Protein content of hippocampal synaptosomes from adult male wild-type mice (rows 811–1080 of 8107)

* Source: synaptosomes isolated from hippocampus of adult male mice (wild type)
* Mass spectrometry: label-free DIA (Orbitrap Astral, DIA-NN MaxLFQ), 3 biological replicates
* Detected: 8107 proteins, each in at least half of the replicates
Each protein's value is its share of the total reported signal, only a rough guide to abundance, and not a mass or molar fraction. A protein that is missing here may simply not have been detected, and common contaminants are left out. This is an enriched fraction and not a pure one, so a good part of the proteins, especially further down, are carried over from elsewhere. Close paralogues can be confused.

gene	name	share (%)	annotated_in
Chchd6	MICOS complex subunit Mic25	0.016	mitochondrion
Etfdh	Electron transfer flavoprotein-ubiquinone oxidoreductase, mitochondrial	0.016	mitochondrion
Mt-Cyb	Cytochrome b	0.016	mitochondrion
Kcna4	Potassium voltage-gated channel subfamily A member 4	0.016	cell membrane and cell projection
Mpp3	MAGUK p55 subfamily member 3	0.016	apical cell membrane and cell membrane
Dclk1	Serine/threonine-protein kinase DCLK1	0.016	
Tecr	Very-long-chain enoyl-CoA reductase	0.016	endoplasmic reticulum
Usp14	Ubiquitin carboxyl-terminal hydrolase 14	0.016	cytoplasm and cell membrane
Hyou1	Hypoxia up-regulated protein 1	0.016	endoplasmic reticulum
Mpp2	MAGUK p55 subfamily member 2	0.016	cell projection and dendrite
Cops2	COP9 signalosome complex subunit 2	0.016	cytoplasm and nucleus
Iba57	Iron-sulfur cluster assembly factor IBA57, mitochondrial	0.016	mitochondrion
Dag1	Dystroglycan 1	0.016	secreted and extracellular space
Adam23	Disintegrin and metalloproteinase domain-containing protein 23	0.016	cell membrane and secreted
Plekha5		0.016	
Fabp5	Fatty acid-binding protein 5	0.016	cytoplasm and nucleus
Brinp1	BMP/retinoic acid-inducible neural-specific protein 1	0.016	cytoplasm
Atp1b3	Sodium/potassium-transporting ATPase subunit beta-3	0.016	apical cell membrane and basolateral cell membrane
Vcan	Versican core protein	0.016	secreted and extracellular space
Cbr3	Carbonyl reductase [NADPH] 3	0.016	cytoplasm
Rps14	Small ribosomal subunit protein uS11	0.016	cytoplasm and nucleus
Ppp2r2a	Serine/threonine-protein phosphatase 2A 55 kDa regulatory subunit B alpha isoform	0.016	
Pcx		0.016	
Ahsa1	Activator of 90 kDa heat shock protein ATPase homolog 1	0.016	cytoplasm and cytosol
Gprin1	G protein-regulated inducer of neurite outgrowth 1	0.016	cell membrane and cell projection
Rps18	Small ribosomal subunit protein uS13	0.016	cytoplasm
L1cam	Neural cell adhesion molecule L1	0.016	cell membrane and cell projection
Rpl31	Large ribosomal subunit protein eL31	0.016	cytoplasm
Fbxo2	F-box only protein 2	0.016	cytoplasm and microsome membrane
Rab8b	Ras-related protein Rab-8B	0.016	cell membrane and cytoplasmic vesicle
ALB		0.016	
Unc13a	Protein unc-13 homolog A	0.016	cytoplasm and cell membrane
Septin9	Septin-9	0.016	cytoplasm and cytoskeleton
Wdr7	WD repeat-containing protein 7	0.016	
Rpl28	Large ribosomal subunit protein eL28	0.016	cytoplasm
Nefh	Neurofilament heavy polypeptide	0.016	cytoplasm and cytoskeleton
Prkar2a	cAMP-dependent protein kinase type II-alpha regulatory subunit	0.016	cytoplasm and cell membrane
Dpp9	Dipeptidyl peptidase 9	0.015	cytoplasm and cytosol
Fasn	Fatty acid synthase	0.015	cytoplasm and melanosome
Plxna4	Plexin-A4	0.015	cell membrane
Anp32a	Acidic leucine-rich nuclear phosphoprotein 32 family member A	0.015	nucleus and cytoplasm
Ppp2r5d		0.015	
Fbxo42	F-box only protein 42	0.015	
Cspg5	Chondroitin sulfate proteoglycan 5	0.015	cell membrane and synaptic cell membrane
Cacnb2	Voltage-dependent L-type calcium channel subunit beta-2	0.015	cell membrane and sarcolemma
Rab21	Ras-related protein Rab-21	0.015	endoplasmic reticulum and Golgi
Camk2d	Calcium/calmodulin-dependent protein kinase type II subunit delta	0.015	cell membrane and sarcolemma
Glod4	Glyoxalase domain-containing protein 4	0.015	mitochondrion
Iars2	Isoleucine--tRNA ligase, mitochondrial	0.015	mitochondrion
Shank2	SH3 and multiple ankyrin repeat domains protein 2	0.015	apical cell membrane and cytoplasm
Rpl11	Large ribosomal subunit protein uL5	0.015	nucleus and nucleolus
Ptk2b	Protein-tyrosine kinase 2-beta	0.015	cytoplasm and perinuclear region
Ktn1	Kinectin	0.015	endoplasmic reticulum
Grm3	Metabotropic glutamate receptor 3	0.015	cell membrane
Nrxn1		0.015	
Aifm1	Apoptosis-inducing factor 1, mitochondrial	0.015	mitochondrion and cytoplasm
Psma1	Proteasome subunit alpha type-1	0.015	cytoplasm and nucleus
Asrgl1	Isoaspartyl peptidase/L-asparaginase	0.015	cytoplasm
Cfl2	Cofilin-2	0.015	nucleus and cytoplasm
Acot9	Acyl-coenzyme A thioesterase 9, mitochondrial	0.015	mitochondrion
Maob	Amine oxidase [flavin-containing] B	0.015	mitochondrion
Srp54	Signal recognition particle subunit SRP54	0.015	nucleus and cytoplasm
Bpnt1	3'(2'),5'-bisphosphate nucleotidase 1	0.015	
Gnas		0.015	
Rims1	Regulating synaptic membrane exocytosis protein 1	0.015	cell membrane and synapse
Rpl24	Large ribosomal subunit protein eL24	0.015	cytoplasm
Rab6b	Ras-related protein Rab-6B	0.015	Golgi and endoplasmic reticulum
Akr1b1	Aldo-keto reductase family 1 member B1	0.015	cytoplasm
Gnb5	Guanine nucleotide-binding protein subunit beta-5	0.015	membrane
Coq9	Ubiquinone biosynthesis protein COQ9, mitochondrial	0.015	mitochondrion
Dnajc11	DnaJ homolog subfamily C member 11	0.015	mitochondrion
Tomm20	Mitochondrial import receptor subunit TOM20 homolog	0.015	mitochondrion
Rab5b	Ras-related protein Rab-5B	0.015	cell membrane and early endosome membrane
Gpr37l1	G-protein coupled receptor 37-like 1	0.015	cell membrane and cell projection
Isoc2a	Isochorismatase domain-containing protein 2A	0.015	cytoplasm and nucleus
Ndufa1	NADH dehydrogenase [ubiquinone] 1 alpha subcomplex subunit 1	0.015	mitochondrion
Itpka	Inositol-trisphosphate 3-kinase A	0.015	cytoplasm and cytoskeleton
Myl6	Myosin light polypeptide 6	0.015	
Psma2	Proteasome subunit alpha type-2	0.015	cytoplasm and nucleus
Rpl23	Large ribosomal subunit protein uL14	0.015	cytoplasm
Trappc10	Trafficking protein particle complex subunit 10	0.015	Golgi
Fmn2	Formin-2	0.015	cytoplasm and cytoskeleton
Psma5	Proteasome subunit alpha type-5	0.015	cytoplasm and nucleus
Mtpn	Myotrophin	0.015	cytoplasm and nucleus
Rps15a	Small ribosomal subunit protein uS8	0.014	cytoplasm and nucleus
Ppid	Peptidyl-prolyl cis-trans isomerase D	0.014	cytoplasm and nucleus
Cryab	Alpha-crystallin B chain	0.014	cytoplasm and cytosol
Slc25a1	Tricarboxylate transport protein, mitochondrial	0.014	mitochondrion
Gng7	Guanine nucleotide-binding protein G(I)/G(S)/G(O) subunit gamma-7	0.014	cell membrane
Tomm40	Mitochondrial import receptor subunit TOM40 homolog	0.014	mitochondrion
Pdcd6ip	Programmed cell death 6-interacting protein	0.014	cytoplasm and cytosol
Wars1	Tryptophan--tRNA ligase, cytoplasmic	0.014	cytoplasm
Prkar1a	cAMP-dependent protein kinase type I-alpha regulatory subunit	0.014	cell membrane
Purb	Transcriptional regulator protein Pur-beta	0.014	nucleus
Strn	Striatin	0.014	cytoplasm and membrane
Tom1l2	TOM1-like protein 2	0.014	
Mapre1	Microtubule-associated protein RP/EB family member 1	0.014	cytoplasm and cytoskeleton
Pllp	Plasmolipin	0.014	membrane and cell membrane
Gphn	Gephyrin	0.014	postsynaptic cell membrane and cell membrane
Atxn2l	Ataxin-2-like protein	0.014	membrane and cytoplasm
Ndufb7	NADH dehydrogenase [ubiquinone] 1 beta subcomplex subunit 7	0.014	mitochondrion
Nap1l1	Nucleosome assembly protein 1-like 1	0.014	nucleus and cytoplasm
Prps2	Ribose-phosphate pyrophosphokinase 2	0.014	
Scn2a	Sodium channel protein type 2 subunit alpha	0.014	cell membrane
Diras2	GTP-binding protein Di-Ras2	0.014	cell membrane
Ndrg1	Protein NDRG1	0.014	cytoplasm and cytosol
Faah	Fatty-acid amide hydrolase 1	0.014	endoplasmic reticulum and Golgi
Adgrl1	Adhesion G protein-coupled receptor L1	0.014	cell membrane and cell projection
Pak1	Serine/threonine-protein kinase PAK 1	0.014	cytoplasm and cell junction
Hmgb1	High mobility group protein B1	0.014	nucleus and cytoplasm
Gpx4	Phospholipid hydroperoxide glutathione peroxidase GPX4	0.014	mitochondrion and cytoplasm
Rell2	RELT-like protein 2	0.014	cell membrane
Exoc4	Exocyst complex component 4	0.014	midbody and midbody ring
Pin1	Peptidyl-prolyl cis-trans isomerase NIMA-interacting 1	0.014	nucleus and cytoplasm
Clasp2	CLIP-associating protein 2	0.014	cytoplasm and cytoskeleton
Add3	Gamma-adducin	0.014	cytoplasm and cytoskeleton
Pcca	Propionyl-CoA carboxylase alpha chain, mitochondrial	0.014	mitochondrion
Psma7	Proteasome subunit alpha type-7	0.014	cytoplasm and nucleus
Impa1	Inositol monophosphatase 1	0.014	cytoplasm
Epn1	Epsin-1	0.014	cytoplasm and cell membrane
Agap2	Arf-GAP with GTPase, ANK repeat and PH domain-containing protein 2	0.014	cytoplasm and nucleus
S100b	Protein S100-B	0.014	cytoplasm and nucleus
Syt7	Synaptotagmin-7	0.014	cell membrane and presynaptic cell membrane
Exog	Nuclease EXOG, mitochondrial	0.014	mitochondrion
Hadh	Hydroxyacyl-coenzyme A dehydrogenase, mitochondrial	0.014	mitochondrion and nucleus
Akap5	A-kinase anchor protein 5	0.014	postsynaptic recycling endosome membrane and cell projection
Rps17	Small ribosomal subunit protein eS17	0.014	cytoplasm and nucleus
Them4	Acyl-coenzyme A thioesterase THEM4	0.014	cell membrane and cell projection
Atp2b4	Plasma membrane calcium-transporting ATPase 4	0.014	membrane and cell projection
Rpl27	Large ribosomal subunit protein eL27	0.014	cytoplasm and cytosol
Cltb	Clathrin light chain B	0.014	cytoplasmic vesicle membrane and membrane
Fam162a	Protein FAM162A	0.013	mitochondrion
Kctd16	BTB/POZ domain-containing protein KCTD16	0.013	presynaptic cell membrane and postsynaptic cell membrane
Zer1	Protein zer-1 homolog	0.013	
Adh5	Alcohol dehydrogenase class-3	0.013	cytoplasm
Lancl1	Glutathione S-transferase LANCL1	0.013	cytoplasm and cell membrane
Mtnd1	NADH-ubiquinone oxidoreductase chain 1	0.013	mitochondrion
Sh3bgrl3	SH3 domain-binding glutamic acid-rich-like protein 3	0.013	cytoplasm and cytosol
Cab39	Calcium-binding protein 39	0.013	cytoplasm
Mapk3	Mitogen-activated protein kinase 3	0.013	cytoplasm and nucleus
Ppa2	Inorganic pyrophosphatase 2, mitochondrial	0.013	mitochondrion
Scn2b	Sodium channel regulatory subunit beta-2	0.013	cell membrane and cell projection
Hdhd2	Haloacid dehalogenase-like hydrolase domain-containing protein 2	0.013	
Rpl35	Large ribosomal subunit protein uL29	0.013	cytoplasm
Selenom	Selenoprotein M	0.013	cytoplasm and perinuclear region
Hprt1	Hypoxanthine-guanine phosphoribosyltransferase	0.013	cytoplasm
Nptx1	Neuronal pentraxin-1	0.013	secreted and cytoplasmic vesicle
Erp29	Endoplasmic reticulum resident protein 29	0.013	endoplasmic reticulum and melanosome
Abhd12	Lysophosphatidylserine lipase ABHD12	0.013	endoplasmic reticulum and mitochondrion
Tspan2	Tetraspanin-2	0.013	membrane
Elmo2	Engulfment and cell motility protein 2	0.013	cytoplasm and cytosol
Lypla2	Acyl-protein thioesterase 2	0.013	cytoplasm
Ak3	GTP:AMP phosphotransferase AK3, mitochondrial	0.013	mitochondrion
Apoe	Apolipoprotein E	0.013	secreted and extracellular space
Coro1b	Coronin-1B	0.013	cytoplasm and cytoskeleton
Ube4a	Ubiquitin conjugation factor E4 A	0.013	cytoplasm
Dnaja2	DnaJ homolog subfamily A member 2	0.013	membrane
Bag6	Large proline-rich protein BAG6	0.013	cytoplasm and cytosol
Syt3	Synaptotagmin-3	0.013	cell membrane and cytoplasmic vesicle
Gabrb1	Gamma-aminobutyric acid receptor subunit beta-1	0.013	postsynaptic cell membrane and cell membrane
Sptbn4		0.013	
Ptprs	Receptor-type tyrosine-protein phosphatase S	0.013	cell membrane and cell projection
Septin4	Septin-4	0.013	cytoplasm and cell projection
Efhd2	EF-hand domain-containing protein D2	0.013	membrane raft
Me2	NAD-dependent malic enzyme, mitochondrial	0.013	mitochondrion
Slc30a9	Proton-coupled zinc antiporter SLC30A9, mitochondrial	0.013	mitochondrion and nucleus
Rpap3	RNA polymerase II-associated protein 3	0.013	
Rpl19	Large ribosomal subunit protein eL19	0.013	cytoplasm
Pals2	Protein PALS2	0.013	membrane
Lrpprc	Leucine-rich PPR motif-containing protein, mitochondrial	0.013	mitochondrion and nucleus
Rap1a	Ras-related protein Rap-1A	0.013	cell membrane and cell junction
Ahcyl2	Putative adenosylhomocysteinase 3	0.013	cytoplasm and microsome
Enah	Protein enabled homolog	0.013	cytoplasm and cytoskeleton
Ptpa	Serine/threonine-protein phosphatase 2A activator	0.013	cytoplasm and nucleus
Ppp1r9b	Neurabin-2	0.013	cytoplasm and cytoskeleton
Fech	Ferrochelatase, mitochondrial	0.013	mitochondrion
Gad1	Glutamate decarboxylase 1	0.013	
Grhpr	Glyoxylate reductase/hydroxypyruvate reductase	0.013	
Coro2b	Coronin-2B	0.013	cytoplasm and cytoskeleton
Stx12	Syntaxin-12	0.013	endosome membrane and Golgi
Psat1	Phosphoserine aminotransferase	0.013	
Mtatp6	ATP synthase F(0) complex subunit a	0.013	mitochondrion
Micu1	Calcium uptake protein 1, mitochondrial	0.013	mitochondrion
Arl6ip5	PRA1 family protein 3	0.013	endoplasmic reticulum and cell membrane
Arfgap1	ADP-ribosylation factor GTPase-activating protein 1	0.013	cytoplasm and Golgi
Gng3	Guanine nucleotide-binding protein G(I)/G(S)/G(O) subunit gamma-3	0.013	cell membrane
Lasp1	LIM and SH3 domain protein 1	0.013	cytoplasm and cell cortex
Fry	Protein furry homolog	0.013	cytoplasm and cytoskeleton
Rpl35a	Large ribosomal subunit protein eL33	0.013	cytoplasm
Csnk2b	Casein kinase II subunit beta	0.013	nucleus
Tmem65	Transmembrane protein 65	0.013	cell membrane and mitochondrion
Nap1l4	Nucleosome assembly protein 1-like 4	0.013	nucleus and cytoplasm
Scrn1	Secernin-1	0.013	cytoplasm
Kcna1	Potassium voltage-gated channel subfamily A member 1	0.013	cell membrane and cell projection
Hspa2	Heat shock-related 70 kDa protein 2	0.013	cytoplasm and cytoskeleton
Ass1	Argininosuccinate synthase	0.013	cytoplasm and cytosol
Psmb5	Proteasome subunit beta type-5	0.013	cytoplasm and nucleus
Atp13a1	Endoplasmic reticulum transmembrane helix translocase	0.012	endoplasmic reticulum
Asah1	Acid ceramidase	0.012	lysosome and secreted
St13	Hsc70-interacting protein	0.012	cytoplasm
Dars1	Aspartate--tRNA ligase, cytoplasmic	0.012	cytoplasm
Slc6a7	Sodium-dependent proline transporter	0.012	synaptic cell membrane
Prkce	Protein kinase C epsilon type	0.012	cytoplasm and cytoskeleton
Psmb2	Proteasome subunit beta type-2	0.012	cytoplasm and nucleus
Idh1	Isocitrate dehydrogenase [NADP] cytoplasmic	0.012	cytoplasm and cytosol
Trappc3	Trafficking protein particle complex subunit 3	0.012	Golgi and endoplasmic reticulum
Lingo1	Leucine-rich repeat and immunoglobulin-like domain-containing nogo receptor-interacting protein 1	0.012	cell membrane
Ociad2	OCIA domain-containing protein 2	0.012	endosome and mitochondrion
Dst	Dystonin	0.012	cytoplasm and cytoskeleton
Slc38a3	Sodium-coupled neutral amino acid transporter 3	0.012	cell membrane and basolateral cell membrane
Ank3	Ankyrin-3	0.012	cytoplasm and cytoskeleton
Rpl17	Large ribosomal subunit protein uL22	0.012	cytoplasm
Csnk2a1	Casein kinase II subunit alpha	0.012	nucleus
Cdh13	Cadherin-13	0.012	cell membrane and cytoplasm
Tprg1l	Tumor protein p63-regulated gene 1-like protein	0.012	cytoplasmic vesicle and secretory vesicle
Tmed10	Transmembrane emp24 domain-containing protein 10	0.012	endoplasmic reticulum and Golgi
Dlg1	Disks large homolog 1	0.012	cell membrane and basolateral cell membrane
Atp6ap2	Renin receptor	0.012	endoplasmic reticulum and lysosome
Rtn4r	Reticulon-4 receptor	0.012	cell membrane and membrane raft
Dnajc16	DnaJ homolog subfamily C member 16	0.012	endoplasmic reticulum
Sgip1	SH3-containing GRB2-like protein 3-interacting protein 1	0.012	membrane and clathrin-coated pit
Pgm1	Phosphoglucomutase-1	0.012	cytoplasm
Rps19	Small ribosomal subunit protein eS19	0.012	cytoplasm and nucleus
Naxd	ATP-dependent (S)-NAD(P)H-hydrate dehydratase	0.012	mitochondrion
Rpl18a	Large ribosomal subunit protein eL20	0.012	cytoplasm
Lrrc7	Leucine-rich repeat-containing protein 7	0.012	cytoplasm and postsynaptic density
Cpd	Carboxypeptidase D	0.012	cell membrane
Cntfr	Ciliary neurotrophic factor receptor subunit alpha	0.012	cell membrane
Plppr4	Phospholipid phosphatase-related protein type 4	0.012	postsynaptic density membrane
Vamp1	Vesicle-associated membrane protein 1	0.012	cytoplasmic vesicle and secretory vesicle
Grin3a	Glutamate receptor ionotropic, NMDA 3A	0.012	cell membrane and postsynaptic cell membrane
Dctn2	Dynactin subunit 2	0.012	cytoplasm and cytoskeleton
Gk	Glycerol kinase	0.012	mitochondrion and nucleus
Pclo	Protein piccolo	0.012	presynaptic active zone
Slc25a51	Mitochondrial nicotinamide adenine dinucleotide transporter SLC25A51	0.012	mitochondrion
Ap3b2	AP-3 complex subunit beta-2	0.012	cytoplasmic vesicle and clathrin-coated vesicle membrane
Psmb1	Proteasome subunit beta type-1	0.012	cytoplasm and nucleus
Slc30a3	Probable proton-coupled zinc antiporter SLC30A3	0.012	cytoplasmic vesicle and secretory vesicle
Tmx4	Thioredoxin-related transmembrane protein 4	0.012	nucleus and endoplasmic reticulum
Iqsec2	IQ motif and SEC7 domain-containing protein 2	0.012	cytoplasm
Fahd2a	Oxaloacetate tautomerase Fahd2a, mitochondrial	0.012	mitochondrion
Fxyd6	FXYD domain-containing ion transport regulator 6	0.012	cell membrane
Ugp2	UTP--glucose-1-phosphate uridylyltransferase	0.012	cytoplasm
Rps26	Small ribosomal subunit protein eS26	0.012	cytoplasm and cytosol
Psmb6	Proteasome subunit beta type-6	0.012	cytoplasm and nucleus
Lin7a	Protein lin-7 homolog A	0.012	cell membrane and basolateral cell membrane
Sccpdh	Saccharopine dehydrogenase-like oxidoreductase	0.012	
Sugt1	Protein SGT1 homolog	0.012	cytoplasm and nucleus
Ptprn2	Receptor-type tyrosine-protein phosphatase N2	0.012	cytoplasmic vesicle and secretory vesicle membrane
S100a1	Protein S100-A1	0.012	cytoplasm and sarcoplasmic reticulum
Eea1	Early endosome antigen 1	0.012	cytoplasm and early endosome membrane
Atad3a	ATPase family AAA domain-containing protein 3A	0.012	mitochondrion
Acot2	Acyl-coenzyme A thioesterase 2, mitochondrial	0.012	mitochondrion
Lrrc8a	Volume-regulated anion channel subunit LRRC8A	0.012	cell membrane and lysosome
Olfm1	Noelin	0.012	secreted and synapse
Lrp1	Prolow-density lipoprotein receptor-related protein 1	0.012	cell membrane and membrane
Nudt3	Diphosphoinositol polyphosphate phosphohydrolase 1	0.012	cytoplasm and nucleus
Ryr2	Ryanodine receptor 2	0.012	sarcoplasmic reticulum membrane
Stx7	Syntaxin-7	0.012	early endosome membrane
Slk	STE20-like serine/threonine-protein kinase	0.012	cytoplasm
Nadk2	NAD kinase 2, mitochondrial	0.012	mitochondrion
Bcas1	Breast carcinoma-amplified sequence 1 homolog	0.012	cytoplasm
Tln2	Talin-2	0.012	cytoplasm and cell junction
Rps23	Small ribosomal subunit protein uS12	0.012	cytoplasm and cytosol
Septin2	Septin-2	0.012	cytoplasm and cytoskeleton
Aldh1l1	Cytosolic 10-formyltetrahydrofolate dehydrogenase	0.011	cytoplasm and cytosol
Rasal1	RasGAP-activating-like protein 1	0.011	
Lrrc59	Leucine-rich repeat-containing protein 59	0.011	microsome membrane and endoplasmic reticulum
Ccdc88a	Girdin	0.011	cell membrane and cytoplasm
Sec61a2	Protein transport protein Sec61 subunit alpha isoform 2	0.011	endoplasmic reticulum